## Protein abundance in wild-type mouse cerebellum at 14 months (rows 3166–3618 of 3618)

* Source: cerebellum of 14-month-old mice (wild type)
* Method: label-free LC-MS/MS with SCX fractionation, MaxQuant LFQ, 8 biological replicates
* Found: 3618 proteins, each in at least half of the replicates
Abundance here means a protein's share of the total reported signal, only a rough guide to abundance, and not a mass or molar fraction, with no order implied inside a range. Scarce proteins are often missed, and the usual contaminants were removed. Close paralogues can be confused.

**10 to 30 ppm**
gene,name
Acbd5,Acyl-CoA-binding domain-containing protein 5
Ahi1,Jouberin
Amacr,Alpha-methylacyl-CoA racemase
Apbb1,Amyloid beta precursor protein binding family B member 1
Brap,BRCA1-associated protein
Camlg,Guided entry of tail-anchored proteins factor CAMLG
Cdc73,Parafibromin
Csad,Cysteine sulfinic acid decarboxylase
Ddc,Aromatic-L-amino-acid decarboxylase
Elp1,Elongator complex protein 1
Emb,Embigin
Emc3,ER membrane protein complex subunit 3
Erlec1,Endoplasmic reticulum lectin 1
Extl2,Exostosin-like 2
Fam241b,Protein FAM241B
Gucy1a2,Guanylate cyclase soluble subunit alpha-2
Haghl,Hydroxyacylglutathione hydrolase-like protein
Hsd17b11,Estradiol 17-beta-dehydrogenase 11
Ilvbl,2-hydroxyacyl-CoA lyase 2
Jpt2,Jupiter microtubule associated homolog 2
Kiaa1549,UPF0606 protein KIAA1549
Lrrfip2,Leucine-rich repeat flightless-interacting protein 2
Mctp1,Multiple C2 and transmembrane domain-containing protein 1
Mrpl40,Large ribosomal subunit protein mL40
Mtres1,Mitochondrial transcription rescue factor 1
Myo1c,Unconventional myosin-Ic
Nfia,Nuclear factor 1 A-type
Nup133,Nuclear pore complex protein Nup133
Nup35,Nucleoporin NUP35
Pgam5,"Serine/threonine-protein phosphatase PGAM5, mitochondrial"
Phldb1,Pleckstrin homology-like domain family B member 1
Pitpnm2,Membrane-associated phosphatidylinositol transfer protein 2
Pogz,Pogo transposable element with ZNF domain
Ppp1r1a,Protein phosphatase 1 regulatory subunit 1A
Rab39b,Ras-related protein Rab-39B
Rbsn,Rabenosyn-5
Serping1,Plasma protease C1 inhibitor
Sf3b6,Splicing factor 3B subunit 6
Slc12a6,Solute carrier family 12 member 6
Smarcd1,SWI/SNF-related matrix-associated actin-dependent regulator of chromatin subfamily D member 1
Taok1,Serine/threonine-protein kinase TAO1
Timm22,Mitochondrial import inner membrane translocase subunit Tim22
Tmed4,Transmembrane emp24 domain-containing protein 4
Ufl1,E3 UFM1-protein ligase 1
Uqcc3,Ubiquinol-cytochrome-c reductase complex assembly factor 3
Uvrag,UV radiation resistance-associated protein
Vps50,Syndetin

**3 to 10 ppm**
gene,protein
5031439G07Rik,Uncharacterized protein KIAA0930 homolog
Aacs,Acetoacetyl-CoA synthetase
Aatk,Serine/threonine-protein kinase LMTK1
Abca7,ATP-binding cassette sub-family A member 7
Abcb10,"ATP-binding cassette sub-family B member 10, mitochondrial"
Abtb3,Ankyrin repeat- and BTB/POZ domain-containing protein 3
Adck1,AarF domain-containing protein kinase 1
Adcy1,Adenylate cyclase type 1
Adcy9,Adenylate cyclase type 9
Adpgk,ADP-dependent glucokinase
Adrm1,Proteasomal ubiquitin receptor ADRM1
Afm,Afamin
Agfg2,Arf-GAP domain and FG repeat-containing protein 2
Agt,Angiotensinogen
Ahctf1,Protein ELYS
Ahdc1,Transcription factor Gibbin
Akt2,RAC-beta serine/threonine-protein kinase
Alpl,"Alkaline phosphatase, tissue-nonspecific isozyme"
Ano6,Anoctamin-6
Ano8,Anoctamin-8
Anxa1,Annexin A1
Apc,Adenomatous polyposis coli protein
Arfgef1,Brefeldin A-inhibited guanine nucleotide-exchange protein 1
Arfgef2,Brefeldin A-inhibited guanine nucleotide-exchange protein 2
Arhgap39,Rho GTPase-activating protein 39
Arhgef10,Rho guanine nucleotide exchange factor 10
Arih2,E3 ubiquitin-protein ligase ARIH2
Armc6,Armadillo repeat-containing protein 6
Armc8,Armadillo repeat-containing protein 8
Arpc1b,Actin-related protein 2/3 complex subunit 1B
Arxes2/Arxes1,Adipocyte-related X-chromosome expressed sequence 2
Astn2,Astrotactin-2
Ate1,Arginyl-tRNA--protein transferase 1
Atg4b,Cysteine protease ATG4B
Atg7,Ubiquitin-like modifier-activating enzyme ATG7
Atp13a1,Endoplasmic reticulum transmembrane helix translocase
Atpaf1,ATP synthase mitochondrial F1 complex assembly factor 1
Babam1,BRISC and BRCA1-A complex member 1
Bckdk,Branched-chain alpha-ketoacid dehydrogenase kinase
Bcl2l1,Bcl-2-like protein 1
Birc6,Dual E2 ubiquitin-conjugating enzyme/E3 ubiquitin-protein ligase BIRC6
Bloc1s1,Biogenesis of lysosome-related organelles complex 1 subunit 1
Bltp1,Bridge-like lipid transfer protein family member 1
Bltp3a,Bridge-like lipid transfer protein family member 3A
Bltp3b,Bridge-like lipid transfer protein family member 3B
Bptf,Bromodomain PHD finger transcription factor
C2cd5,C2 domain-containing protein 5
Cacna2d3,Voltage-dependent calcium channel subunit alpha-2/delta-3
Cc2d1b,Coiled-coil and C2 domain-containing protein 1B
Cd2ap,CD2-associated protein
Cdh13,Cadherin-13
Cdh7,Cadherin-7
Cdk5rap3,CDK5 regulatory subunit-associated protein 3
Cdkn2aip,CDKN2A-interacting protein
Cert1,Ceramide transfer protein
Cetn2,Centrin-2
Chid1,Chitinase domain-containing protein 1
Chkb,Choline/ethanolamine kinase
Clcn3,Chloride channel protein
Clip3,CAP-Gly domain-containing linker protein 3
Cnnm2,Metal transporter CNNM2
Cnot9,CCR4-NOT transcription complex subunit 9
Cog7,Conserved oligomeric Golgi complex subunit 7
Commd2,COMM domain-containing protein 2
Commd6,COMM domain-containing protein 6
Coq6,"Ubiquinone biosynthesis monooxygenase COQ6, mitochondrial"
Cpeb3/Cpeb2,Cytoplasmic polyadenylation element-binding protein 3
Cpsf3,Cleavage and polyadenylation specificity factor subunit 3
Creld1,Protein disulfide isomerase Creld1
Crnkl1,Crooked neck-like protein 1
Cspg4,Chondroitin sulfate proteoglycan 4
Ctps1,CTP synthase 1
Ctps2,CTP synthase 2
Cuedc1,CUE domain-containing protein 1
Cul4a,Cullin-4A
Cutc,Copper homeostasis protein cutC homolog
Cux1,Homeobox protein cut-like 1
Cwf19l1,CWF19-like protein 1
Cyld,Ubiquitin carboxyl-terminal hydrolase CYLD
Daam2,Disheveled-associated activator of morphogenesis 2
Dars2,"Aspartate--tRNA ligase, mitochondrial"
Dcaf11,DDB1- and CUL4-associated factor 11
Dctn5,Dynactin subunit 5
Dcxr,L-xylulose reductase
Ddhd1,Phospholipase DDHD1
Ddx18,ATP-dependent RNA helicase DDX18
Dennd11,DENN domain-containing protein 11
Dhdh,"Trans-1,2-dihydrobenzene-1,2-diol dehydrogenase"
Dhps,Deoxyhypusine synthase
Dhx16,Pre-mRNA-splicing factor ATP-dependent RNA helicase DHX16
Dhx30,ATP-dependent RNA helicase DHX30
Dhx38,Pre-mRNA-splicing factor ATP-dependent RNA helicase PRP16
Dip2a,Disco interacting protein 2 homolog A
Dlgap3,Disks large-associated protein 3
Dnmt1,DNA (cytosine-5)-methyltransferase 1
Dnttip2,Deoxynucleotidyltransferase terminal-interacting protein 2
Dpf3,Zinc finger protein DPF3
Dpp8,Dipeptidyl peptidase 8
Drg2,Developmentally-regulated GTP-binding protein 2
Dyrk1a,Dual specificity tyrosine-phosphorylation-regulated kinase 1A
Efnb3,Ephrin-B3
Ehd2,EH domain-containing protein 2
Eif2b2,Translation initiation factor eIF2B subunit beta
Eif4g2,Eukaryotic translation initiation factor 4 gamma 2
Elp4,Elongator complex protein 4
Enpp1,Ectonucleotide pyrophosphatase/phosphodiesterase family member 1
Enpp2,Autotaxin
Ep400,E1A-binding protein p400
Erbin,Erbin
Evi5l,Ecotropic viral integration site 5 like
Faf1,FAS-associated factor 1
Fam210a,Protein FAM210A
Fam234a,Protein FAM234A
Fbxo7,F-box only protein 7
Flad1,FAD synthase
Fnta,Protein farnesyltransferase/geranylgeranyltransferase type-1 subunit alpha
Frmd8,FERM domain-containing protein 8
Fyco1,FYVE and coiled-coil domain-containing protein 1
Fyn,Tyrosine-protein kinase Fyn
Galm,Galactose mutarotase
Gatad2a,Transcriptional repressor p66 alpha
Gba2,Non-lysosomal glucosylceramidase
Gbf1,Golgi-specific brefeldin A-resistance guanine nucleotide exchange factor 1
Gfod1,Glucose-fructose oxidoreductase domain-containing protein 1
Gfpt1,Glutamine--fructose-6-phosphate aminotransferase [isomerizing] 1
Gmpr2,GMP reductase 2
Gnai3,Guanine nucleotide-binding protein G(i) subunit alpha-3
Gns,N-acetylglucosamine-6-sulfatase
Golga1,Golgin subfamily A member 1
Golga5,Golgin subfamily A member 5
Gpc1,Glypican-1
Gpcpd1,Glycerophosphocholine phosphodiesterase GPCPD1
Grin2a,"Glutamate receptor ionotropic, NMDA 2A"
Gstm2,Glutathione S-transferase Mu 2
Hdac11,Histone deacetylase 11
Hdgfl2,Hepatoma-derived growth factor-related protein 2
Hexim1,Protein HEXIM1
Hid1,Protein HID1
Hmbs,Porphobilinogen deaminase
Hrg,Histidine-rich glycoprotein
Hspa12b,Heat shock 70 kDa protein 12B
Iba57,"Iron-sulfur cluster assembly factor IBA57, mitochondrial"
Igsf11,Immunoglobulin superfamily member 11
Il16,Pro-interleukin-16
Inpp5k,Inositol polyphosphate 5-phosphatase K
Ints3,Integrator complex subunit 3
Ipo4,Importin-4
Ipo5,Importin-5
Irs2,Insulin receptor substrate 2
Jmy,Junction-mediating and -regulatory protein
Kank4,KN motif and ankyrin repeat domain-containing protein 4
Katnal1,Katanin p60 ATPase-containing subunit A-like 1
Kcnd3,A-type voltage-gated potassium channel KCND3
Kidins220,Kinase D-interacting substrate of 220 kDa
Kifap3,Kinesin-associated protein 3
Kit,Mast/stem cell growth factor receptor Kit
Lamtor2,Ragulator complex protein LAMTOR2
Larp6,La-related protein 6
Lmcd1,LIM and cysteine-rich domains protein 1
Lmtk2,Serine/threonine-protein kinase LMTK2
Lmtk3,Serine/threonine-protein kinase LMTK3
Lrba,Lipopolysaccharide-responsive and beige-like anchor protein
Lrrc40,Leucine-rich repeat-containing protein 40
Lrrc8a,Volume-regulated anion channel subunit LRRC8A
Lum,Lumican
Lyar,Cell growth-regulating nucleolar protein
Lyplal1,Lysophospholipase-like protein 1
Maea,E3 ubiquitin-protein transferase MAEA
Maged1,Melanoma-associated antigen D1
Magohb,Protein mago nashi homolog 2
Man2c1,Alpha-mannosidase 2C1
Map4k5,Mitogen-activated protein kinase kinase kinase kinase 5
Mavs,Mitochondrial antiviral-signaling protein
Mcur1,Mitochondrial calcium uniporter regulator 1
Memo1,Protein MEMO1
Metap1,Methionine aminopeptidase 1
Mfn1,Mitofusin-1
Micall1,MICAL-like protein 1
Miga2,Mitoguardin 2
Mmab,Corrinoid adenosyltransferase MMAB
Mocs2,Molybdopterin synthase sulfur carrier subunit
Mpp7,MAGUK p55 subfamily member 7
Mrpl16,Large ribosomal subunit protein uL16m
Mrpl37,Large ribosomal subunit protein mL37
Mrpl39,Large ribosomal subunit protein mL39
Mrpl41,Large ribosomal subunit protein mL41
Mrpl46,Large ribosomal subunit protein mL46
Mrpl49,Large ribosomal subunit protein mL49
Mrps2,Small ribosomal subunit protein uS2m
Mrps22,Small ribosomal subunit protein mS22
Mrps27,Small ribosomal subunit protein mS27
Mrps7,Small ribosomal subunit protein uS7m
Mtif2,"Translation initiation factor IF-2, mitochondrial"
Mtmr9,Myotubularin-related protein 9
Mul1,Mitochondrial ubiquitin ligase activator of NFKB 1
Mvb12b,Multivesicular body subunit 12B
Mvk,Mevalonate kinase
Mycbp2,E3 ubiquitin-protein ligase MYCBP2
Naa30,N-alpha-acetyltransferase 30
Naa50,N-alpha-acetyltransferase 50
Nacc2,Nucleus accumbens-associated protein 2
Nagk,N-acetyl-D-glucosamine kinase
Ncstn,Nicastrin
Nhlrc2,NHL repeat-containing protein 2
Npc1,NPC intracellular cholesterol transporter 1
Npl,N-acetylneuraminate lyase
Nsun2,RNA cytosine C(5)-methyltransferase NSUN2
Nt5c1a,Cytosolic 5'-nucleotidase 1A
Nudcd1,NudC domain-containing protein 1
Nudt16,U8 snoRNA-decapping enzyme
Nup205,Nucleoporin 205
Nxf1,Nuclear RNA export factor 1
Osbpl11,Oxysterol-binding protein-related protein 11
Osgep,tRNA N6-adenosine threonylcarbamoyltransferase
Otud6b,Deubiquitinase OTUD6B
Parva,Alpha-parvin
Pcdh9,Protocadherin 9
Pcp4l1,Purkinje cell protein 4-like protein 1
Pdcl,Phosducin-like protein
Pde1c,"Dual specificity calcium/calmodulin-dependent 3',5'-cyclic nucleotide phosphodiesterase 1C"
Pde2a,"cGMP-dependent 3',5'-cyclic phosphodiesterase"
Pds5a,Sister chromatid cohesion protein PDS5 homolog A
Phactr4,Phosphatase and actin regulator 4
Phf3,PHD finger protein 3
Pi4k2a,Phosphatidylinositol 4-kinase type 2-alpha
Pigs,GPI-anchor transamidase component PIGS
Pisd,"Phosphatidylserine decarboxylase proenzyme, mitochondrial"
Plbd2,Putative phospholipase B-like 2
Plppr4,Phospholipid phosphatase-related protein type 4
Pltp,Phospholipid transfer protein
Plxna4,Plexin-A4
Podxl,Podocalyxin
Ppil2,RING-type E3 ubiquitin-protein ligase PPIL2
Ppm1f,Protein phosphatase 1F
Ppp1r12b,Protein phosphatase 1 regulatory subunit 12B
Ppp4r4,Serine/threonine-protein phosphatase 4 regulatory subunit 4
Ppp6r3,Serine/threonine-protein phosphatase 6 regulatory subunit 3
Prelp,Prolargin
Prkar2b,cAMP-dependent protein kinase type II-beta regulatory subunit
Prp4k,Serine/threonine-protein kinase PRP4 homolog
Prrc2b,Protein PRRC2B
Psmf1,Proteasome inhibitor PI31 subunit
Psmg1,Proteasome assembly chaperone 1
Ptcd3,Small ribosomal subunit protein mS39
Ptk7,Inactive tyrosine-protein kinase 7
Ptprj,Receptor-type tyrosine-protein phosphatase eta
Ptprn2,Receptor-type tyrosine-protein phosphatase N2
Ptrh2,"Peptidyl-tRNA hydrolase 2, mitochondrial"
Pxn,Paxillin
Q8VE95,UPF0598 protein C8orf82 homolog
Qrsl1,"Glutamyl-tRNA(Gln) amidotransferase subunit A, mitochondrial"
Rab13,Ras-related protein Rab-13
Rab27b,Ras-related protein Rab-27B
Rabep2,Rab GTPase-binding effector protein 2
Ralgapa1,Ral GTPase-activating protein subunit alpha-1
Ramac,RNA guanine-N7 methyltransferase activating subunit
Rapgef2,Rap guanine nucleotide exchange factor 2
Rasal2,RAS protein activator like 2
Rasgrf1,Ras-specific guanine nucleotide-releasing factor 1
Rbm15,RNA-binding protein 15
Rbm7,RNA-binding protein 7
Rdh13,Retinol dehydrogenase 13
Rgs10,Regulator of G-protein signaling 10
Ric8a,Chaperone Ric-8A
Rictor,Rapamycin-insensitive companion of mTOR
Rims3,Regulating synaptic membrane exocytosis protein 3
Rmc1,Regulator of MON1-CCZ1 complex
Rmdn1,Regulator of microtubule dynamics protein 1
Rnf123,E3 ubiquitin-protein ligase RNF123
Rnf20,E3 ubiquitin-protein ligase BRE1A
Rnf40,E3 ubiquitin-protein ligase BRE1B
Rpa1,Replication protein A 70 kDa DNA-binding subunit
Rps6ka3,Ribosomal protein S6 kinase alpha-3
Rras,Ras-related protein R-Ras
Sacs,Sacsin
Safb2,Scaffold attachment factor B2
Sars2,"Serine--tRNA ligase, mitochondrial"
Sbf2,Myotubularin-related protein 13
Scaf8,SR-related and CTD-associated factor 8
Scarb2,Lysosome membrane protein 2
Scn1b,Sodium channel regulatory subunit beta-1
Scn4b,Sodium channel regulatory subunit beta-4
Sec23a,Protein transport protein Sec23A
Sec24b,"SEC24 homolog B, COPII coat complex component"
Sema4d,Semaphorin-4D
Senp7,Sentrin-specific protease 7
Sephs2,"Selenide, water dikinase 2"
Serpine2,Glia-derived nexin
Sgsm1,Small G protein signaling modulator 1
Sh3gl3,Endophilin-A3
Sipa1l2,Signal-induced proliferation-associated 1-like protein 2
Sipa1l3,Signal-induced proliferation-associated 1-like protein 3
Slc12a4,Solute carrier family 12 member 4
Slc24a2,Sodium/potassium/calcium exchanger 2
Slc4a3,Anion exchange protein 3
Slc4a8,Electroneutral sodium bicarbonate exchanger 1
Slc7a2,Cationic amino acid transporter 2
Smcr8,Guanine nucleotide exchange protein SMCR8
Sms,Spermine synthase
Sntb2,Beta-2-syntrophin
Snx15,Sorting nexin-15
Snx16,Sorting nexin-16
Snx18,Sorting nexin-18
Snx9,Sorting nexin-9
Sorbs3,Vinexin
Sort1,Sortilin
Sos1,Son of sevenless homolog 1
Spg7,Mitochondrial inner membrane m-AAA protease component paraplegin
Spire1,Protein spire homolog 1
Spryd4,SPRY domain-containing protein 4
Srp14,Signal recognition particle 14 kDa protein
Srsf6,Serine/arginine-rich splicing factor 6
Stard5,StAR-related lipid transfer protein 5
Strada,STE20-related kinase adapter protein alpha
Strip1,Striatin-interacting protein 1
Stx8,Syntaxin-8
Supv3l1,"ATP-dependent RNA helicase SUPV3L1, mitochondrial"
Syt6,Synaptotagmin-6
Tbc1d17,TBC1 domain family member 17
Tbc1d4,TBC1 domain family member 4
Tbcd,Tubulin-specific chaperone D
Tbcel,Tubulin-specific chaperone cofactor E-like protein
Tbk1,Serine/threonine-protein kinase TBK1
Tcf4,Transcription factor 4
Tenm1,Teneurin-1
Tesc,Calcineurin B homologous protein 3
Tfip11,Tuftelin-interacting protein 11
Thnsl1,Threonine synthase-like 1
Tmed2,Transmembrane emp24 domain-containing protein 2
Tmem175,Endosomal/lysosomal proton channel TMEM175
Tmub1,Transmembrane and ubiquitin-like domain-containing protein 1
Tnrc6b,Trinucleotide repeat-containing gene 6B protein
Tprn,Taperin
Trappc10,Trafficking protein particle complex subunit 10
Trappc4,Trafficking protein particle complex subunit 4
Trip12,E3 ubiquitin-protein ligase TRIP12
Tsc1,Hamartin
Tubgcp2,Gamma-tubulin complex component 2
Tulp3,Tubby-related protein 3
Ubap2,Ubiquitin-associated protein 2
Ube2f,NEDD8-conjugating enzyme UBE2F
Ube2g1,Ubiquitin-conjugating enzyme E2 G1
Ube2j1,Ubiquitin-conjugating enzyme E2 J1
Ubp1,Upstream-binding protein 1
Ubr1,E3 ubiquitin-protein ligase UBR1
Ubxn7,UBX domain-containing protein 7
Umps,Uridine 5'-monophosphate synthase
Unc13c,Protein unc-13 homolog C
Upf2,Regulator of nonsense transcripts 2
Urod,Uroporphyrinogen decarboxylase
Use1,Vesicle transport protein USE1
Usp24,Ubiquitin carboxyl-terminal hydrolase 24
Usp31,Ubiquitin carboxyl-terminal hydrolase
Vamp4,Vesicle-associated membrane protein 4
Vldlr,Very low-density lipoprotein receptor
Vmp1,Vacuole membrane protein 1
Vps18,Vacuolar protein sorting-associated protein 18 homolog
Vps37a,Vacuolar protein sorting-associated protein 37A
Vps37c,Vacuolar protein sorting-associated protein 37C
Wars2,"Tryptophan--tRNA ligase, mitochondrial"
Washc5,WASH complex subunit 5
Wdfy3,WD repeat and FYVE domain-containing protein 3
Wdr12,Ribosome biogenesis protein WDR12
Wdr20,WD repeat-containing protein 20
Wdr54,WD repeat-containing protein 54
Wdr91,WD repeat-containing protein 91
Wfs1,Wolframin
Wrnip1,ATPase WRNIP1
Wwp1,NEDD4-like E3 ubiquitin-protein ligase WWP1
Xdh,Xanthine dehydrogenase/oxidase
Yars2,"Tyrosine--tRNA ligase, mitochondrial"
Ythdc1,YTH domain-containing protein 1
Zbtb8os,Protein archease
Zc3h14,Zinc finger CCCH domain-containing protein 14
Zc3h18,Zinc finger CCCH domain-containing protein 18
Zc3h4,Zinc finger CCCH domain-containing protein 4
Zc3h7b,Zinc finger CCCH type containing 7B
Zc3hc1,Zinc finger C3HC-type protein 1
Zmynd8,"Zinc finger, MYND-type containing 8"
Znf280d,Zinc finger protein 280D
Znf346,Zinc finger protein 346
Znf830,Zinc finger protein 830
Zwint,Outer kinetochore KNL1 complex subunit ZWINT

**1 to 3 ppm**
gene_name,protein_name
Adgrb1,Adhesion G protein-coupled receptor B1
Commd1,COMM domain-containing protein 1
Cstpp1,Centriolar satellite-associated tubulin polyglutamylase complex regulator 1
Dda1,DET1- and DDB1-associated protein 1
Dnajc16,DnaJ homolog subfamily C member 16
Dtd2,D-aminoacyl-tRNA deacylase 2
Fam120b,Constitutive coactivator of peroxisome proliferator-activated receptor gamma
Frmd4a,FERM domain-containing protein 4A
Gprin3,G protein-regulated inducer of neurite outgrowth 3
Gtf3c1,General transcription factor 3C polypeptide 1
Hacl1,2-hydroxyacyl-CoA lyase 1
Isy1,Pre-mRNA-splicing factor ISY1 homolog
Kif3c,Kinesin-like protein KIF3C
Lrrfip1,Leucine rich repeat (in FLII) interacting protein 1
Myo1e,Unconventional myosin-Ie
Prr36,Proline rich 36
Rapgef1,CRK SH3-binding GNRP
Reep1,Receptor expression-enhancing protein 1
Sipa1l1,Signal-induced proliferation-associated 1-like protein 1
Skic3,Superkiller complex protein 3
Synm,Synemin
Trpv2,Transient receptor potential cation channel subfamily V member 2
Ttyh3,Protein tweety homolog 3